ZHD5 Zinc-finger homeodomain protein 5, Arabidopsis thaliana [Q9FRL5]

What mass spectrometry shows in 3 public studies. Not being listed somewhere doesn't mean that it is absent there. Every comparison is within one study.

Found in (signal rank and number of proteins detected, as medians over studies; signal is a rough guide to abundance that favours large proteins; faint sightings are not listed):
• whole plant — rank 4000 of 10000 (1 study)

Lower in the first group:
• whole seedlings of Arabidopsis thaliana Col-0 grown 3 days in the dark | 24 h white light vs 0 h (etiolated) | 1.9-fold (n=3)
• whole seedlings of Arabidopsis thaliana Col-0 grown 3 days in the dark | 72 h white light vs 0 h (etiolated) | 7.9-fold (n=3)
• whole seedlings of Arabidopsis thaliana Col-0 grown 3 days in the dark | 96 h white light vs 0 h (etiolated) | 16-fold (n=3)

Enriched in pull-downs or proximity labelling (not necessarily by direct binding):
• anti-GFP pull-downs from total extracts of 10-day-old Arabidopsis thaliana seedlings | ACINUS-VENUS-TurboID pull-down vs YFP-TurboID control pull-down | 4-fold (n=3)
• anti-GFP pull-downs from nucleus-enriched extracts of 10-day-old Arabidopsis thaliana seedlings | ACINUS-VENUS-TurboID pull-down vs YFP-TurboID control pull-down | quantified only in ACINUS bait (n=3)